SKM1, Serine/threonine-protein kinase SKM1 in Saccharomyces cerevisiae

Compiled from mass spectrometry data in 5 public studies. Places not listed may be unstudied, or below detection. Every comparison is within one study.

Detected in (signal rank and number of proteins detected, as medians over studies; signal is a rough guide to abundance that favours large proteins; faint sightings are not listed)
- cultured cells [rank 2700 of 4300 (2 studies, 2400 to 3000)]

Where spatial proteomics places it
- cytosol [yeast cells]

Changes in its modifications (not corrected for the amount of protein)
- S205 phosphorylation (Q12469): rapamycin for 1 h vs untreated, in npr1 deletion cells — Saccharomyces cerevisiae cells grown in synthetic dextrose complete medium — 2.3-fold higher (n=3)
- S205 phosphorylation (Q12469): nitrogen starvation vs exponential growth, wild type — Saccharomyces cerevisiae wild-type cells grown in synthetic dextrose complete medium — 3.8-fold higher (n=6)
- S249 phosphorylation (Q12469): rapamycin for 1 h vs untreated, in npr1 deletion cells — Saccharomyces cerevisiae cells grown in synthetic dextrose complete medium — 3.4-fold higher (n=3)